Title: ZNF586 (Zinc finger protein 586) in Homo sapiens

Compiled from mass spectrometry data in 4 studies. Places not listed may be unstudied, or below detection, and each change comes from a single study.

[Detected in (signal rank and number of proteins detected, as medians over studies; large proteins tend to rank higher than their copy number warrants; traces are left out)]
Flp-In T-REx 293 cells: rank 1300 of 8300 (1 study)

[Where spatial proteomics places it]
nucleus: NCI-H1975 cells

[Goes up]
iPSC 201B7 vs parental dermal fibroblasts — human induced pluripotent stem cells 201B7 vs human dermal fibroblasts HDF1388 in culture — quantified only in iPSC (n=3)

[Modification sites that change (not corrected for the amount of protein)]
Y262 phosphorylation (Q9NXT0): DYRK1B-SFB overexpression (doxycycline, 36 h) vs DYRK1B control line — human RPE1 epithelial cells — 1.9x higher (n=2)